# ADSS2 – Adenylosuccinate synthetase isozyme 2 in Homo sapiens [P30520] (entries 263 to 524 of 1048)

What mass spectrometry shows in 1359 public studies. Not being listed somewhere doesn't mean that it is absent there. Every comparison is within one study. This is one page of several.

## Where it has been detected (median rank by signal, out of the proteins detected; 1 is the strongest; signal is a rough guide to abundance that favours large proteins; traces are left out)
* gingival crevicular fluid [no. 390 of 880 (1 study)]
* mature monocyte-derived dendritic cells (Homo sapiens with human herpesvirus 2) [no. 810 of 3800 (1 study)]
* KURAMOCHI cells [no. 940 of 5100 (1 study)]
* SU.86.86 cells [no. 1200 of 7900 (1 study)]
* pancreatic cancer cells [no. 1000 of 6300 (3 studies, 760 to 1300)]
* Caco-2 cells (Homo sapiens with Severe acute respiratory syndrome coronavirus 2) [no. 940 of 5100 (4 studies, 650 to 1100)]
* MIA PaCa-2 cells [no. 940 of 5100 (13 studies, middle half 770 to 1100)]
* LS174T cells [no. 910 of 4700 (2 studies, 800 to 1000)]
* IMR-32 cells [no. 740 of 3200 (1 study)]
* saliva [no. 380 of 810 (6 studies, 230 to 500)]
* HT-1080 cells [no. 940 of 5000 (5 studies, 790 to 1200)]
* AC16 cells (Homo sapiens with Severe acute respiratory syndrome coronavirus 2) [no. 880 of 4400 (1 study)]
* amniotic fluid [no. 560 of 1800 (1 study)]
* A549 cells (Homo sapiens with Severe acute respiratory syndrome coronavirus 2) [no. 850 of 4100 (4 studies, 380 to 2100)]
* HPNE cells [no. 940 of 4900 (1 study)]
* coronary artery endothelial cells [no. 840 of 3900 (4 studies, 390 to 890)]
* rectal cancer [no. 850 of 4000 (1 study)]
* SEM cells [no. 1200 of 8100 (1 study)]
* iPSC-derived cardiomyocytes [no. 1100 of 6200 (5 studies, 540 to 3300)]
* CHP-212 cells [no. 590 of 1900 (1 study)]
* cerebral organoids [no. 1000 of 5400 (9 studies, middle half 880 to 1100)]
* HCT116 cells [no. 990 of 5300 (33 studies, middle half 790 to 1100)]
* Ramos cells [no. 910 of 4500 (5 studies, 440 to 1300)]
* NCI-H1650 cells [no. 790 of 3300 (1 study)]
* JSQ-3 cells [no. 780 of 3300 (1 study)]
* trophoblast stem cells [no. 990 of 5200 (2 studies, 940 to 1000)]
* OKF6/TERT1 cells [no. 880 of 4100 (1 study)]
* KM12L4a cells [no. 1000 of 5600 (1 study)]
* OE19 cells [no. 780 of 3200 (1 study)]
* naive pluripotent stem cells [no. 900 of 4300 (1 study)]
* HaCaT cells [no. 870 of 3900 (7 studies, 570 to 1200)]
* anterior lens capsule [no. 1000 of 5500 (1 study)]
* lymphoblastoid cells [no. 830 of 3600 (2 studies, 690 to 980)]
* GAMG cells [no. 1200 of 7000 (2 studies, 1100 to 1200)]
* mobilized peripheral blood CD34+ cells [no. 1300 of 8300 (1 study)]
* urothelial cells [no. 1200 of 7500 (1 study)]
* tumor [no. 1100 of 6200 (1 study)]
* BxPC-3 cells [no. 810 of 3300 (3 studies, 790 to 810)]
* TT cells [no. 1300 of 8100 (1 study)]
* urothelial cells (Homo sapiens with BK polyomavirus) [no. 1200 of 7500 (1 study)]
* RC-K8 cells [no. 1200 of 7800 (1 study)]
* telencephalic organoids [no. 1100 of 5900 (1 study)]
* HEK293T cells (Homo sapiens with Human immunodeficiency virus 2) [no. 400 of 810 (1 study)]
* small intestine epithelium [no. 420 of 890 (1 study)]
* U-87 MG cells [no. 1000 of 5200 (4 studies, 12 to 1600)]
* U251 cells [no. 1000 of 5400 (3 studies, 400 to 1700)]
* vertebra bone marrow [no. 1000 of 5400 (1 study)]
* UMRC-2 cells [no. 690 of 2400 (1 study)]
* 293T cells [no. 1000 of 5400 (2 studies, 710 to 1400)]
* SK-N-SH cells (Homo sapiens with West Nile virus) [no. 800 of 3200 (1 study)]
* Panc 10.05 cells [no. 1000 of 5500 (1 study)]
* SK-MEL-28 cells [no. 1200 of 7000 (2 studies, 520 to 1800)]
* NCH82 cells [no. 720 of 2600 (1 study)]
* renal proximal tubular epithelial cells (Homo sapiens with BK polyomavirus) [no. 1200 of 7500 (1 study)]
* epithelial cells [no. 760 of 2900 (1 study)]
* fibroblasts (Homo sapiens with Murine respirovirus) [no. 1200 of 7300 (1 study)]
* OE33 cells [no. 960 of 4600 (2 studies, 700 to 1200)]
* SCC61 cells [no. 820 of 3300 (1 study)]
* neuroblastoma cells [no. 570 of 1600 (3 studies, 240 to 630)]
* Burkitt lymphoma tumor [no. 1000 of 4900 (1 study)]
* Calu-3 cells [no. 1200 of 7400 (2 studies, 750 to 1700)]
* luminal progenitor cells [no. 1100 of 5800 (1 study)]
* CD4+ T cells [no. 1000 of 5200 (4 studies, 870 to 2600)]
* NCI-H660 cells [no. 1400 of 9500 (1 study)]
* Capan-2 cells [no. 720 of 2400 (3 studies, 580 to 1100)]
* SNU-423 cells [no. 1200 of 6600 (1 study)]
* A-498 cells [no. 1300 of 7400 (1 study)]
* RKO cells [no. 1100 of 5900 (7 studies, 680 to 1600)]
* KGN cells [no. 940 of 4100 (3 studies, 870 to 1100)]
* prefrontal cortex [no. 1100 of 5100 (2 studies, 690 to 1400)]
* mature monocyte-derived dendritic cells [no. 910 of 3800 (1 study)]
* ovarian clear cell carcinoma cells [no. 1200 of 6100 (1 study)]
* monocytes [no. 800 of 2900 (4 studies, 620 to 930)]
* renal proximal tubular epithelial cells [no. 1300 of 7500 (1 study)]
* CaOV3 cells [no. 1100 of 5000 (1 study)]
* HPAC cells [no. 730 of 2400 (3 studies, 420 to 780)]
* glioma stem cells [no. 1300 of 7000 (3 studies, 660 to 2000)]
* monocyte-derived macrophages [no. 980 of 4300 (9 studies, middle half 780 to 1400)]
* pancreatic stellate cells [no. 790 of 2800 (2 studies, 780 to 800)]
* patient-derived glioblastoma cells [no. 960 of 4100 (1 study)]
* Caco-2 cells [no. 1000 of 4500 (7 studies, 440 to 1800)]
* NIH:OVCAR-3 cells [no. 1100 of 4900 (1 study)]
* acute myeloid leukemia cells [no. 990 of 4300 (1 study)]
* skull [no. 1100 of 5100 (1 study)]
* A549-ACE2 cells (Homo sapiens with Severe acute respiratory syndrome-related coronavirus) [no. 1100 of 5700 (1 study)]
* pericytes [no. 1200 of 6500 (1 study)]
* SK-OV-3 cells [no. 1000 of 4400 (4 studies, 850 to 1500)]
* ML-2 cells [no. 1200 of 5800 (1 study)]
* iPSC-derived cardiac cells [no. 1300 of 6800 (1 study)]
* HepG2 cells [no. 1200 of 6000 (20 studies, middle half 1100 to 1600)]
* A549 cells (Homo sapiens with Human adenovirus C serotype 5) [no. 1200 of 5600 (1 study)]
* SiHa cells (Homo sapiens with Human papillomavirus type 16) [no. 960 of 3900 (1 study)]
* iPSC-derived endothelial cells [no. 1300 of 6700 (1 study)]
* RPE1 cells [no. 950 of 3800 (4 studies, 710 to 1300)]
* HFF-1 cells [no. 1100 of 4700 (4 studies, 1000 to 1300)]
* Huh1 cells [no. 1200 of 5900 (2 studies, 880 to 1500)]
* breast cell lines [no. 750 of 2300 (1 study)]
* A673 cells [no. 1200 of 5900 (2 studies)]
* teratoma [no. 900 of 3400 (1 study)]
* Huh7 xenograft tumor (Homo sapiens with Mus musculus) [no. 1000 of 4400 (1 study)]
* intestinal epithelial cell monolayers [no. 1200 of 5500 (1 study)]
* cerebral thrombus [no. 360 of 530 (1 study)]
* 293T cells (Homo sapiens with Severe acute respiratory syndrome coronavirus 2) [no. 1400 of 7600 (1 study)]
* low-grade serous ovarian cancer cells [no. 910 of 3400 (1 study)]
* SK-N-SH cells (Homo sapiens with Japanese encephalitis virus) [no. 880 of 3200 (1 study)]
* NUGC cells [no. 740 of 2200 (1 study)]
* pancreatic duct-like organoids [no. 1000 of 4200 (1 study)]
* PC-3 cells [no. 1200 of 5800 (10 studies, middle half 980 to 1300)]
* PC-3 and PC-3M cells [no. 800 of 2600 (1 study)]
* NCI-H1568 cells [no. 1300 of 7200 (1 study)]
* cultured breast cell line [no. 1300 of 6900 (1 study)]
* HFE cells [no. 640 of 1700 (1 study)]
* THP-1 cells (Homo sapiens with Semliki Forest virus) [no. 1100 of 4900 (1 study)]
* oral squamous cell carcinoma [no. 1100 of 4600 (1 study)]
* leukocytes [no. 470 of 880 (1 study)]
* iPSC-derived cortical neurons [no. 1200 of 5500 (2 studies, 1100 to 1200)]
* T cells [no. 970 of 3700 (7 studies, 520 to 1300)]
* nasal secretions [no. 590 of 1400 (1 study)]
* HPAF-II cells [no. 980 of 3800 (2 studies, 800 to 1200)]
* ovarian tumor [no. 1400 of 7300 (3 studies, 1300 to 1500)]
* Huh7 cells (Homo sapiens with SARS coronavirus) [no. 1300 of 6500 (1 study)]
* bladder cancer cell lines [no. 1100 of 4900 (1 study)]
* iPSC-derived myoblasts [no. 1200 of 5700 (1 study)]
* U2OS cells [no. 1200 of 5400 (17 studies, middle half 1000 to 1400)]
* mature monocyte-derived dendritic cells (Homo sapiens with human herpesvirus 1) [no. 980 of 3800 (1 study)]
* Hs 578T cells [no. 1200 of 5600 (2 studies)]
* MO3.13 cells [no. 690 of 1800 (4 studies, 180 to 810)]
* dermal fibroblasts [no. 1200 of 5700 (9 studies, middle half 880 to 1500)]
* VL-17A cells [no. 1300 of 6100 (1 study)]
* ocular surface [no. 650 of 1600 (1 study)]
* SNU-387 cells [no. 1300 of 6300 (2 studies, 810 to 1800)]
* iPSC-derived neurons [no. 1300 of 6800 (6 studies, 550 to 1800)]
* NCI-H838 cells [no. 920 of 3100 (1 study)]
* surgical drain fluid [no. 680 of 1700 (1 study)]
* SQ20B cells [no. 940 of 3200 (1 study)]
* macrophages [no. 990 of 3600 (2 studies, 840 to 1100)]
* pericytes (Homo sapiens with Human immunodeficiency virus 1 with Severe acute respiratory syndrome coronavirus 2) [no. 1300 of 6500 (1 study)]
* carotid artery [no. 770 of 2200 (1 study)]
* MKL-1 cells (Homo sapiens with Merkel cell polyomavirus) [no. 1000 of 3900 (1 study)]
* Caki-1 cells [no. 690 of 1700 (2 studies, 560 to 820)]
* pancreatic tumor [no. 1400 of 7600 (3 studies, 1400 to 2200)]
* aortic smooth muscle cells [no. 1200 of 5300 (1 study)]
* liver metastasis [no. 1400 of 7000 (1 study)]
* MDA-MB-415 cells [no. 1100 of 4000 (1 study)]
* pericytes (Homo sapiens with Severe acute respiratory syndrome coronavirus 2) [no. 1300 of 6500 (1 study)]
* DLD-1 cells [no. 1100 of 4600 (7 studies, 830 to 1700)]
* NCI-H2030 cells [no. 1300 of 5600 (2 studies, 1100 to 1500)]
* monocyte-derived mature dendritic cells [no. 1000 of 3900 (1 study)]
* NCI-H292 cells [no. 760 of 2000 (1 study)]
* HPDE cells [no. 850 of 2500 (1 study)]
* cultured cancer cells [no. 1500 of 8300 (1 study)]
* SW1710 cells [no. 850 of 2500 (1 study)]
* melanoma tumor [no. 880 of 2700 (1 study)]
* monocyte-derived mature dendritic cells (Homo sapiens with Human alphaherpesvirus 2) [no. 1100 of 3900 (1 study)]
* Hs68 cells [no. 580 of 1200 (1 study)]
* H292 cells [no. 700 of 1700 (1 study)]
* gastric cancer cell lines [no. 1500 of 7500 (1 study)]
* low-grade serous ovarian carcinoma cell lines [no. 1300 of 5500 (1 study)]
* UPMD2 cells [no. 960 of 3200 (1 study)]
* WaGa cells (Homo sapiens with Merkel cell polyomavirus) [no. 1100 of 4200 (1 study)]
* hematopoietic stem cells [no. 1000 of 3500 (1 study)]
* air-liquid interface bronchial epithelial cultures (Homo sapiens with Rhinovirus C) [no. 760 of 1900 (1 study)]
* fibroblasts [no. 1300 of 5700 (6 studies, 1200 to 2300)]
* germinal vesicle oocytes [no. 1400 of 6000 (1 study)]
* CD8+ T cells [no. 890 of 2600 (3 studies, 330 to 1100)]
* AML blasts [no. 1300 of 5800 (2 studies, 1300 to 1400)]
* kidney tubules [no. 1200 of 5000 (1 study)]
* CD8+ T cell clones [no. 940 of 2800 (1 study)]
* pancreatic cancer cell lines [no. 1000 of 3500 (1 study)]
* skull bone marrow [no. 1200 of 4300 (1 study)]
* OVCAR-3 cells [no. 1600 of 8700 (2 studies, 600 to 2700)]
* retinal pigment epithelium [no. 1500 of 7100 (1 study)]
* monocyte-derived mature dendritic cells (Homo sapiens with Human alphaherpesvirus 1) [no. 1100 of 3900 (1 study)]
* Huh-7 Lunet cells [no. 920 of 2700 (1 study)]
* bone marrow [no. 1100 of 3800 (2 studies, 1000 to 1200)]
* Huh7 cells (Homo sapiens with MERS coronavirus) [no. 1500 of 6900 (1 study)]
* SK-N-SH cells [no. 1000 of 3300 (1 study)]
* kidney tubulointerstitium [no. 1500 of 6800 (1 study)]
* monocytes (Homo sapiens with Zika virus) [no. 950 of 2800 (1 study)]
* 2102Ep cells [no. 1000 of 3200 (1 study)]
* MCF7 and T47D cells [no. 1500 of 7400 (1 study)]
* neuroepithelial stem cells [no. 1000 of 3200 (1 study)]
* prostate cancer cells [no. 1600 of 8400 (2 studies, 1000 to 2200)]
* glioblastoma stem cells [no. 1100 of 3400 (1 study)]
* cancer cell lines [no. 1500 of 6900 (2 studies, 330 to 2700)]
* BT-20 cells [no. 1400 of 6000 (2 studies, 710 to 2100)]
* double-positive cells [no. 1400 of 5800 (1 study)]
* CFPAC-1 cells [no. 850 of 2200 (2 studies, 780 to 920)]
* ovarian carcinoma [no. 1200 of 4400 (1 study)]
* colon goblet cells [no. 1500 of 6800 (1 study)]
* BLM cells [no. 1600 of 7700 (1 study)]
* HEK293T cells (Homo sapiens with Human immunodeficiency virus 1) [no. 550 of 890 (1 study)]
* breast tumor [no. 1200 of 4100 (7 studies, 730 to 1700)]
* SUIT-2.028 cells [no. 760 of 1700 (1 study)]
* RMG-1 cells [no. 920 of 2500 (1 study)]
* HGEK-16 gingival keratinocytes [no. 1000 of 3100 (1 study)]
* PANC-1 and stellate cell co-culture [no. 860 of 2200 (1 study)]
* HFF-1 cells (Homo sapiens with Human betaherpesvirus 5) [no. 1300 of 5100 (1 study)]
* SW48 cells [no. 1100 of 3400 (1 study)]
* memory T cells [no. 1400 of 5500 (1 study)]
* urothelial tumor cells [no. 1100 of 3700 (1 study)]
* 22Rv1 cells [no. 1300 of 5100 (8 studies, middle half 1100 to 1600)]
* pancreatic neuroendocrine neoplasm [no. 1600 of 7000 (1 study)]
* H226 cells [no. 1000 of 3100 (1 study)]
* H4 cells [no. 1300 of 5100 (1 study)]
* KYSE-270 cells [no. 1700 of 8300 (1 study)]
* synovial fibroblasts [no. 1400 of 6000 (1 study)]
* iPSC-derived neural cells [no. 1700 of 8300 (1 study)]
* triple-negative breast cancer cells [no. 890 of 2300 (1 study)]
* tumor pericytes [no. 1400 of 5600 (1 study)]
* iPSC-derived astrocytes (Homo sapiens with JC polyomavirus) [no. 1600 of 7600 (1 study)]
* uterine fluid [no. 920 of 2400 (1 study)]
* iPSC-derived midbrain dopaminergic neurons [no. 1600 of 6800 (2 studies, 1500 to 1600)]
* skin fibroblasts [no. 1200 of 4100 (9 studies, middle half 1000 to 1200)]
* JeKo-1 cells [no. 1400 of 5500 (1 study)]
* Ishikawa cells [no. 1400 of 5400 (2 studies, 800 to 2000)]
* HGEK-16 gingival keratinocytes (Homo sapiens with Aggregatibacter aphrophilus with Aggregatibacter actinomycetemcomitans) [no. 1100 of 3300 (1 study)]
* HGEK-16 gingival keratinocytes (Homo sapiens with Aggregatibacter aphrophilus) [no. 1100 of 3300 (1 study)]
* motor cortex [no. 1000 of 3000 (1 study)]
* nasal mucosa [no. 1200 of 4000 (1 study)]
* OVCAR-8 cells [no. 1200 of 4100 (2 studies, 890 to 1600)]
* CD34+ bone marrow cells [no. 1200 of 4100 (1 study)]
* HGEK-16 gingival keratinocytes (Homo sapiens with Aggregatibacter actinomycetemcomitans) [no. 1100 of 3300 (1 study)]
* RPTEC/TERT1 cells [no. 980 of 2700 (1 study)]
* transplanted colon organoids [no. 1300 of 4700 (1 study)]
* bronchial epithelial cells [no. 1400 of 5500 (1 study)]
* HFF-1 cells (Homo sapiens with Monkeypox virus) [no. 1100 of 3000 (1 study)]
* tumor interstitial fluid [no. 910 of 2200 (1 study)]
* RD cells (Homo sapiens with Enterovirus A71) [no. 980 of 2600 (1 study)]
* limbal epithelial stem cells [no. 1200 of 4100 (1 study)]
* epidermis of skin equivalent [no. 1200 of 3700 (1 study)]
* neural stem cell spheroids [no. 1000 of 2600 (1 study)]
* skeletal muscle myotubes [no. 1100 of 3400 (2 studies, 1100 to 1200)]
* honeycomb cyst airway [no. 1200 of 3500 (1 study)]
* skin tumor [no. 1600 of 6500 (1 study)]
* ACH-3P cells [no. 990 of 2600 (1 study)]
* HepAD38 cells [no. 1300 of 4400 (1 study)]
* bone marrow mesenchymal progenitor cells [no. 1200 of 3500 (1 study)]
* peripheral blood leukemia cells [no. 1500 of 5600 (3 studies, 880 to 1700)]
* MUTZ-3 cells [no. 1300 of 4200 (1 study)]
* entorhinal cortex [no. 1400 of 4800 (1 study)]
* bone marrow stromal stem cells [no. 1200 of 3700 (1 study)]
* T47D cells [no. 1400 of 4800 (7 studies, 630 to 1700)]
* intrahepatic cholangiocarcinoma cell lines [no. 1000 of 2700 (1 study)]
* astrocytes [no. 1300 of 4000 (3 studies, 830 to 2200)]
* WPMY-1 cells [no. 1100 of 3100 (1 study)]
* MKN cells [no. 940 of 2200 (1 study)]
* bronchial epithelial cells (Homo sapiens with Severe acute respiratory syndrome-related coronavirus) [no. 1500 of 5400 (1 study)]
* conventional CD4+ T cells [no. 1100 of 3000 (1 study)]
* AMO-1 cells [no. 1300 of 3900 (2 studies, 720 to 1800)]
* PeTa cells [no. 1200 of 3700 (1 study)]
* naive T cells [no. 1500 of 5400 (1 study)]
* regulatory T cells [no. 1100 of 3100 (1 study)]
* metastatic pancreatic ductal adenocarcinoma tumor [no. 1700 of 7000 (1 study)]
* brainstem [no. 1300 of 4000 (1 study)]
* COR-L24 cells [no. 1900 of 8500 (1 study)]
* differentiated neural progenitor cells [no. 1600 of 5900 (1 study)]
* iPSC-derived macrophages [no. 1400 of 4500 (4 studies, 800 to 1900)]
* hESC-derived organoids [no. 1700 of 7200 (1 study)]
* KM12 cells [no. 1500 of 5500 (2 studies, 780 to 2300)]
* epidermis [no. 1000 of 2400 (2 studies, 940 to 1100)]
* medulloblastoma tumor [no. 1900 of 8300 (1 study)]